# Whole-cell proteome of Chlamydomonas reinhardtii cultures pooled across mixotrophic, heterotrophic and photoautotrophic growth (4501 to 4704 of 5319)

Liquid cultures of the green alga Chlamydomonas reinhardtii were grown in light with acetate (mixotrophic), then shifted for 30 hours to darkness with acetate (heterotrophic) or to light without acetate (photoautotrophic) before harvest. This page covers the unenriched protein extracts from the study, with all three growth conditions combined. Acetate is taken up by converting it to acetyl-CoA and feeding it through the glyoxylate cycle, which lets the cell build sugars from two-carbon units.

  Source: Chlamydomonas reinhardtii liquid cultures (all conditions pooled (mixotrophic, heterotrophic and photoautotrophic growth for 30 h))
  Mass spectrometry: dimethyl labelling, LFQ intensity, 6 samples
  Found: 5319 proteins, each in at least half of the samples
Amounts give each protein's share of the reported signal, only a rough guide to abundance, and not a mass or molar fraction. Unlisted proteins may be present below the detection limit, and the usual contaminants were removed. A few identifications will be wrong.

Uncharacterized protein (CHLRE_16g657150v5): 3.6 ppm, seen in 4 of 6; non-specific serine/threonine protein kinase (CHLRE_16g661100v5): 3.5 ppm, seen in 5 of 6; Potassium transporter (CHLRE_17g714150v5): 3.5 ppm, seen in 3 of 6; TLDc domain-containing protein (CHLRE_10g436950v5): 3.5 ppm, seen in 4 of 6; RNA helicase (CHLRE_12g520150v5): 3.5 ppm, seen in 4 of 6; Myb-like domain-containing protein (CHLRE_03g144907v5): 3.5 ppm, seen in 3 of 6; Uncharacterized protein (CHLRE_17g739700v5): 3.5 ppm, seen in 5 of 6; N-acetyltransferase domain-containing protein (CHLRE_14g623800v5): 3.5 ppm.
Uncharacterized protein (CHLRE_10g466700v5): 3.5 ppm, seen in 4 of 6; Plastid lipid-associated protein/fibrillin conserved domain-containing protein (CHLRE_03g188700v5): 3.5 ppm, seen in 5 of 6; Importin N-terminal domain-containing protein (CHLRE_08g377450v5): 3.5 ppm, seen in 4 of 6; Uncharacterized protein (CHLRE_01g043300v5): 3.5 ppm, seen in 5 of 6; Uncharacterized protein (CHLRE_12g523950v5): 3.5 ppm, seen in 3 of 6; Uncharacterized protein (CHLRE_06g291350v5): 3.5 ppm, seen in 4 of 6; AAA+ ATPase domain-containing protein (CHLRE_09g398550v5): 3.5 ppm, seen in 4 of 6; Secretory carrier-associated membrane protein (CHLRE_02g089900v5): 3.5 ppm, seen in 4 of 6.
Uncharacterized protein (CHLRE_06g303500v5): 3.5 ppm, seen in 4 of 6; Inositol-1-monophosphatase (CHLRE_06g278202v5): 3.5 ppm, seen in 4 of 6; Pherophorin domain-containing protein (CHLRE_12g551552v5): 3.5 ppm, seen in 4 of 6; tRNA nucleotidyltransferase/poly(A) polymerase RNA and SrmB- binding domain-containing protein (CHLRE_17g726000v5): 3.5 ppm, seen in 5 of 6; Uncharacterized protein (CHLRE_01g057061v5): 3.5 ppm, seen in 4 of 6; Uncharacterized protein (CHLRE_01g047600v5): 3.5 ppm, seen in 5 of 6; Bacterial surface antigen (D15) domain-containing protein (CHLRE_09g388097v5): 3.5 ppm; Uncharacterized protein (CHLRE_01g031250v5): 3.5 ppm, seen in 4 of 6.
Starch synthase, chloroplastic/amyloplastic (CHLRE_03g185250v5): 3.5 ppm, seen in 5 of 6; Uncharacterized protein (CHLRE_05g246553v5): 3.5 ppm, seen in 4 of 6; Uncharacterized protein (CHLRE_01g011750v5): 3.5 ppm; Uncharacterized protein (CHLRE_02g090050v5): 3.5 ppm, seen in 3 of 6; Radical SAM core domain-containing protein (CHLRE_01g028450v5): 3.5 ppm, seen in 5 of 6; Arf-GAP domain-containing protein (CHLRE_06g302900v5): 3.5 ppm, seen in 4 of 6; Uncharacterized protein (CHLRE_12g540700v5): 3.5 ppm, seen in 5 of 6; Uncharacterized protein (CHLRE_09g395621v5): 3.5 ppm, seen in 5 of 6.
N-acetyltransferase domain-containing protein (CHLRE_17g729750v5): 3.5 ppm, seen in 4 of 6; TLC domain-containing protein (CHLRE_09g400516v5): 3.5 ppm, seen in 4 of 6; Repressor of RNA polymerase III transcription (CHLRE_08g364250v5): 3.4 ppm, seen in 3 of 6; SET domain-containing protein (CHLRE_12g541777v5): 3.4 ppm, seen in 5 of 6; Histone H2B (CHLRE_17g711750v5): 3.4 ppm, seen in 4 of 6; Uncharacterized protein (CHLRE_06g285850v5): 3.4 ppm, seen in 4 of 6; Uncharacterized protein (CHLRE_02g074700v5): 3.4 ppm, seen in 3 of 6; Pherophorin domain-containing protein (CHLRE_16g654600v5): 3.4 ppm, seen in 5 of 6.
Cyclic phosphodiesterase (CHLRE_10g419550v5): 3.4 ppm, seen in 4 of 6; Uncharacterized protein (CHLRE_14g613250v5): 3.4 ppm, seen in 5 of 6; Uncharacterized protein (CHLRE_01g030300v5): 3.4 ppm, seen in 3 of 6; Uncharacterized protein (CHLRE_10g426450v5): 3.4 ppm, seen in 5 of 6; Uncharacterized protein (CHLRE_11g482450v5): 3.4 ppm; Protein SDA1 (CHLRE_06g277050v5): 3.4 ppm, seen in 4 of 6; Uncharacterized protein (CHLRE_07g350950v5): 3.4 ppm, seen in 4 of 6; AAA+ ATPase domain-containing protein (CHLRE_12g496150v5): 3.4 ppm, seen in 4 of 6.
DUF7781 domain-containing protein (CHLRE_10g429850v5): 3.4 ppm, seen in 4 of 6; Uncharacterized protein (CHLRE_04g221250v5): 3.4 ppm, seen in 3 of 6; Uncharacterized protein (CHLRE_11g469450v5): 3.4 ppm, seen in 5 of 6; BSD domain-containing protein (CHLRE_06g291250v5): 3.4 ppm, seen in 5 of 6; Uncharacterized protein (CHLRE_05g246300v5): 3.4 ppm, seen in 5 of 6; DNA-directed RNA polymerases I, II, and III subunit RPABC3 (CHLRE_02g102800v5): 3.4 ppm, seen in 3 of 6; Large ribosomal subunit protein mL45 (CHLRE_02g117300v5): 3.4 ppm, seen in 3 of 6; Uncharacterized protein (CHLRE_08g386050v5): 3.4 ppm, seen in 5 of 6.
TOG domain-containing protein (CHLRE_03g154425v5): 3.4 ppm, seen in 5 of 6; Serine/threonine-protein phosphatase (CHLRE_12g500350v5): 3.4 ppm, seen in 4 of 6; Cytochrome P450 (CHLRE_05g234100v5): 3.4 ppm, seen in 5 of 6; DNA-directed DNA polymerase family A palm domain-containing protein (CHLRE_08g363837v5): 3.4 ppm, seen in 5 of 6; Pherophorin domain-containing protein (CHLRE_17g717850v5): 3.3 ppm, seen in 5 of 6; PPM-type phosphatase domain-containing protein (CHLRE_08g358616v5): 3.3 ppm, seen in 4 of 6; EF-hand domain-containing protein (CHLRE_13g562800v5): 3.3 ppm, seen in 4 of 6; S1 motif domain-containing protein (CHLRE_12g489600v5): 3.3 ppm.
START domain-containing protein (CHLRE_10g430300v5): 3.3 ppm, seen in 5 of 6; SWIRM domain-containing protein (CHLRE_07g318651v5): 3.3 ppm; Glycosyltransferase family 92 protein (CHLRE_04g218450v5): 3.3 ppm, seen in 4 of 6; Pherophorin domain-containing protein (CHLRE_06g263700v5): 3.3 ppm, seen in 4 of 6; RimM N-terminal domain-containing protein (CHLRE_03g191950v5): 3.3 ppm, seen in 4 of 6; Uncharacterized protein (CHLRE_02g093350v5): 3.3 ppm, seen in 5 of 6; Cyclin N-terminal domain-containing protein (CHLRE_08g370401v5): 3.3 ppm, seen in 5 of 6; Uncharacterized protein (CHLRE_01g034800v5): 3.3 ppm.
Protein kinase domain-containing protein (CHLRE_05g236000v5): 3.3 ppm, seen in 5 of 6; Actin-related protein 6 (CHLRE_08g382590v5): 3.3 ppm, seen in 4 of 6; Beta-carotene isomerase D27-like C-terminal domain-containing protein (CHLRE_16g661150v5): 3.3 ppm, seen in 5 of 6; EF-hand domain-containing protein (CHLRE_01g034550v5): 3.3 ppm, seen in 4 of 6; Flagellar associated protein (CHLRE_12g501150v5): 3.3 ppm, seen in 4 of 6; Importin N-terminal domain-containing protein (CHLRE_02g078885v5): 3.3 ppm, seen in 4 of 6; TUG ubiquitin-like domain-containing protein (CHLRE_10g443650v5): 3.3 ppm, seen in 4 of 6; Uncharacterized protein (CHLRE_04g217400v5): 3.3 ppm, seen in 5 of 6.
Myosin motor domain-containing protein (CHLRE_13g563800v5): 3.3 ppm, seen in 4 of 6; D-xylose 1-dehydrogenase (NADP(+), D-xylono-1,5-lactone-forming) (CHLRE_01g003200v5): 3.3 ppm, seen in 4 of 6; Uncharacterized protein (CHLRE_03g191150v5): 3.3 ppm, seen in 4 of 6; Cre02.g142850.t1.2: 3.3 ppm, seen in 5 of 6; Activator of Hsp90 ATPase AHSA1-like N-terminal domain-containing protein (CHLRE_07g321850v5): 3.3 ppm, seen in 4 of 6; Cre09.g394880.t1.1: 3.3 ppm, seen in 5 of 6; Very-long-chain (3R)-3-hydroxyacyl-CoA dehydratase (CHLRE_03g167924v5): 3.2 ppm, seen in 5 of 6; Uncharacterized protein (CHLRE_07g354600v5): 3.2 ppm, seen in 4 of 6.
J domain-containing protein (CHLRE_01g040250v5): 3.2 ppm, seen in 4 of 6; Cre05.g245450.t1.2: 3.2 ppm, seen in 4 of 6; RNA-binding S4 domain-containing protein (CHLRE_02g095121v5): 3.2 ppm, seen in 4 of 6; Uncharacterized protein (CHLRE_03g193050v5): 3.2 ppm, seen in 5 of 6; Uncharacterized protein (CHLRE_03g158950v5): 3.2 ppm, seen in 4 of 6; Uncharacterized protein (CHLRE_07g322600v5): 3.2 ppm; Uncharacterized protein (CHLRE_03g187150v5): 3.2 ppm, seen in 3 of 6; Uncharacterized protein (CHLRE_08g362550v5): 3.2 ppm.
Uncharacterized protein (CHLRE_10g458050v5): 3.2 ppm, seen in 4 of 6; Uncharacterized protein (CHLRE_14g618200v5): 3.2 ppm, seen in 5 of 6; Flagellar associated protein (CHLRE_11g467669v5): 3.2 ppm, seen in 4 of 6; UVR domain-containing protein (CHLRE_08g375950v5): 3.2 ppm; Uncharacterized protein (CHLRE_03g154150v5): 3.2 ppm, seen in 5 of 6; DUS-like FMN-binding domain-containing protein (CHLRE_15g636896v5): 3.2 ppm, seen in 3 of 6; Uncharacterized protein (CHLRE_16g692050v5): 3.2 ppm, seen in 3 of 6; Peroxisomal membrane protein PEX16 (CHLRE_11g467758v5): 3.2 ppm, seen in 3 of 6.
Uncharacterized protein (CHLRE_16g654250v5): 3.2 ppm, seen in 4 of 6; Btz domain-containing protein (CHLRE_10g456700v5): 3.2 ppm, seen in 4 of 6; DUF6816 domain-containing protein (CHLRE_02g147000v5): 3.2 ppm, seen in 3 of 6; Queuosine 5'-phosphate N-glycosylase/hydrolase (CHLRE_07g344150v5): 3.2 ppm, seen in 5 of 6; Uncharacterized protein (CHLRE_02g113250v5): 3.1 ppm, seen in 3 of 6; Protein kinase domain-containing protein (CHLRE_04g231418v5): 3.1 ppm, seen in 4 of 6; tRNA dimethylallyltransferase (CHLRE_17g717350v5): 3.1 ppm, seen in 5 of 6; Cyclin-D1-binding protein 1-like N-terminal domain-containing protein (CHLRE_16g665550v5): 3.1 ppm, seen in 3 of 6.
Reactive oxygen species modulator 1 (CHLRE_01g010500v5): 3.1 ppm, seen in 4 of 6; Uncharacterized protein (CHLRE_10g430350v5): 3.1 ppm, seen in 4 of 6; Small ribosomal subunit protein uS10 domain-containing protein (CHLRE_24g755297v5): 3.1 ppm, seen in 4 of 6; SAC3/GANP/THP3 conserved domain-containing protein (CHLRE_06g258100v5): 3.1 ppm, seen in 5 of 6; beta-N-acetylhexosaminidase (CHLRE_11g467779v5): 3.1 ppm, seen in 5 of 6; DNA helicase (CHLRE_10g442650v5): 3.1 ppm, seen in 3 of 6; Alpha-(1,6)-fucosyltransferase N- and catalytic domain-containing protein (CHLRE_10g449050v5): 3.1 ppm, seen in 4 of 6; Protein kinase domain-containing protein (CHLRE_14g623900v5): 3.1 ppm, seen in 4 of 6.
Uncharacterized protein (CHLRE_16g670400v5): 3.1 ppm, seen in 3 of 6; Guanylate cyclase domain-containing protein (CHLRE_05g236650v5): 3.1 ppm, seen in 3 of 6; Dynein regulatory complex subunit 6 (DRC6): 3.1 ppm, seen in 5 of 6; Exonuclease domain-containing protein (CHLRE_07g340750v5): 3.1 ppm, seen in 3 of 6; Carbohydrate binding module family 25 domain-containing protein (CHLRE_02g096100v5): 3 ppm; ATP synthase mitochondrial F1 complex assembly factor 1 (CHLRE_10g437050v5): 3 ppm; Gfo/Idh/MocA-like oxidoreductase N-terminal domain-containing protein (CHLRE_07g342750v5): 3 ppm, seen in 5 of 6; Tubulin--tyrosine ligase-like protein 5 (CHLRE_12g547700v5): 3 ppm, seen in 3 of 6.
HTH three-helical bundle domain-containing protein (CHLRE_06g296900v5): 3 ppm, seen in 5 of 6; Peptidase C14 caspase domain-containing protein (CHLRE_12g517451v5): 3 ppm, seen in 4 of 6; Uncharacterized protein (CHLRE_01g054700v5): 3 ppm, seen in 4 of 6; SET domain-containing protein (CHLRE_01g041100v5): 3 ppm, seen in 3 of 6; Probable magnesium transporter (CHLRE_12g523100v5): 3 ppm, seen in 3 of 6; EGF-like domain-containing protein (CHLRE_04g211900v5): 3 ppm, seen in 4 of 6; EF-hand domain-containing protein (CHLRE_12g507050v5): 3 ppm; Mitochondrial carrier protein (CHLRE_07g353300v5): 3 ppm, seen in 4 of 6.
Uncharacterized protein (CHLRE_01g009950v5): 3 ppm, seen in 3 of 6; Cas1p 10 TM acyl transferase domain-containing protein (CHLRE_09g389950v5): 3 ppm; Nucleoside phosphorylase domain-containing protein (CHLRE_08g363300v5): 3 ppm, seen in 5 of 6; Protein kinase domain-containing protein (CHLRE_09g388875v5): 3 ppm, seen in 4 of 6; AAA+ ATPase domain-containing protein (CHLRE_05g234661v5): 3 ppm, seen in 3 of 6; Uncharacterized protein (CHLRE_09g391912v5): 3 ppm, seen in 4 of 6; Cytosol aminopeptidase domain-containing protein (CHLRE_14g623200v5): 3 ppm, seen in 4 of 6; PAS domain-containing protein (CHLRE_13g586650v5): 3 ppm, seen in 4 of 6.
RRM domain-containing protein (CHLRE_09g395436v5): 3 ppm, seen in 4 of 6; Metalloenzyme domain-containing protein (CHLRE_12g527400v5): 3 ppm, seen in 3 of 6; Ubiquitin-like domain-containing protein (CHLRE_17g716150v5): 3 ppm; tRNA uridine 5-carboxymethylaminomethyl modification enzyme C-terminal subdomain domain-containing protein (CHLRE_10g428678v5): 3 ppm, seen in 5 of 6; RNA polymerase-associated protein LEO1 (CHLRE_16g694204v5): 3 ppm, seen in 5 of 6; DnaJ-like protein (CHLRE_05g240650v5): 3 ppm, seen in 3 of 6; DRBM domain-containing protein (CHLRE_03g199550v5): 3 ppm, seen in 5 of 6; PhoD-like phosphatase metallophosphatase domain-containing protein (CHLRE_07g321350v5): 3 ppm, seen in 4 of 6.
Uncharacterized protein (CHLRE_09g388050v5): 2.9 ppm, seen in 3 of 6; Protein kinase domain-containing protein (CHLRE_13g575650v5): 2.9 ppm, seen in 3 of 6; FHA domain-containing protein (CHLRE_03g152450v5): 2.9 ppm, seen in 4 of 6; 60S ribosome subunit biogenesis protein NIP7 homolog (CHLRE_12g528900v5): 2.9 ppm, seen in 3 of 6; Uncharacterized protein (CHLRE_12g549150v5): 2.9 ppm, seen in 4 of 6; Cre06.g255350.t1.2: 2.9 ppm, seen in 3 of 6; CCDC113/CCDC96 coiled-coil domain-containing protein (CHLRE_03g160050v5): 2.9 ppm, seen in 3 of 6; RAP domain-containing protein (CHLRE_15g638651v5): 2.9 ppm.
Magnesium-dependent phosphatase-1 (CHLRE_09g401738v5): 2.9 ppm, seen in 3 of 6; D-serine dehydratase-like domain-containing protein (CHLRE_03g151500v5): 2.9 ppm, seen in 4 of 6; Subunit of the ESCRT-III complex (CHLRE_17g735400v5): 2.9 ppm; Replication factor C subunit 2 (CHLRE_07g337150v5): 2.9 ppm, seen in 4 of 6; PDZ domain-containing protein (CHLRE_06g265850v5): 2.9 ppm, seen in 4 of 6; Cre09.g416550.t1.2: 2.9 ppm, seen in 4 of 6; N-acetyltransferase domain-containing protein (CHLRE_06g269100v5): 2.9 ppm; Uncharacterized protein (CHLRE_02g090600v5): 2.9 ppm, seen in 4 of 6.
phytol kinase (CHLRE_09g396250v5): 2.9 ppm, seen in 3 of 6; Uncharacterized protein (CHLRE_16g680150v5): 2.9 ppm; NEF1-like protein (CHLRE_01g018050v5): 2.9 ppm, seen in 4 of 6; Uncharacterized protein (CHLRE_16g691500v5): 2.9 ppm, seen in 5 of 6; Agmatine deiminase (CHLRE_01g009350v5): 2.9 ppm, seen in 5 of 6; UspA domain-containing protein (CHLRE_03g211521v5): 2.9 ppm, seen in 4 of 6; G8 domain-containing protein (CHLRE_06g279700v5): 2.9 ppm, seen in 5 of 6; Flavin-containing monooxygenase (CHLRE_03g167150v5): 2.9 ppm, seen in 5 of 6.
Uncharacterized protein (CHLRE_08g367100v5): 2.9 ppm, seen in 4 of 6; Uncharacterized protein (CHLRE_01g032400v5): 2.9 ppm, seen in 5 of 6; Nudix hydrolase domain-containing protein (CHLRE_01g055000v5): 2.9 ppm, seen in 3 of 6; Uncharacterized protein (CHLRE_14g614800v5): 2.9 ppm, seen in 5 of 6; Uncharacterized protein (CHLRE_11g467950v5): 2.9 ppm, seen in 4 of 6; Protein BIG1 (CHLRE_09g392616v5): 2.9 ppm, seen in 5 of 6; Uncharacterized protein (CHLRE_07g347500v5): 2.9 ppm, seen in 4 of 6; TF-B3 domain-containing protein (CHLRE_13g562400v5): 2.9 ppm, seen in 4 of 6.
DEAD box RNA helicase (CHLRE_01g033832v5): 2.9 ppm, seen in 3 of 6; Flavin-containing monooxygenase (CHLRE_03g168900v5): 2.9 ppm, seen in 4 of 6; Pre-mRNA-splicing factor 18 (CHLRE_13g567750v5): 2.9 ppm, seen in 4 of 6; Uncharacterized protein (CHLRE_06g261400v5): 2.8 ppm, seen in 4 of 6; Uncharacterized protein (CHLRE_12g515600v5): 2.8 ppm; Uncharacterized protein (CHLRE_11g475650v5): 2.8 ppm, seen in 5 of 6; Flap endonuclease 1 (FEN1): 2.8 ppm, seen in 4 of 6; TATA box binding protein associated factor (TAF) histone-like fold domain-containing protein (CHLRE_07g349950v5): 2.8 ppm, seen in 4 of 6.
DNA topoisomerase 2 (CHLRE_10g440750v5): 2.8 ppm, seen in 5 of 6; Deoxyhypusine synthase (CHLRE_01g018950v5): 2.8 ppm, seen in 4 of 6; ATP-grasp domain-containing protein (CHLRE_04g233302v5): 2.8 ppm, seen in 4 of 6; G-patch domain-containing protein (CHLRE_16g686000v5): 2.8 ppm, seen in 3 of 6; Coilin tudor domain-containing protein (CHLRE_13g592400v5): 2.8 ppm, seen in 5 of 6; Uncharacterized protein (CHLRE_03g143967v5): 2.8 ppm, seen in 5 of 6; Pseudouridine synthase I TruA alpha/beta domain-containing protein (CHLRE_03g152950v5): 2.8 ppm, seen in 3 of 6; Protein kinase domain-containing protein (CHLRE_10g425000v5): 2.8 ppm, seen in 4 of 6.
Uncharacterized protein (CHLRE_12g544600v5): 2.8 ppm, seen in 4 of 6; VHS domain-containing protein (CHLRE_04g218600v5): 2.8 ppm, seen in 3 of 6; Major facilitator superfamily (MFS) profile domain-containing protein (CHLRE_12g503000v5): 2.8 ppm, seen in 3 of 6; Uncharacterized protein (CHLRE_06g306100v5): 2.8 ppm, seen in 3 of 6.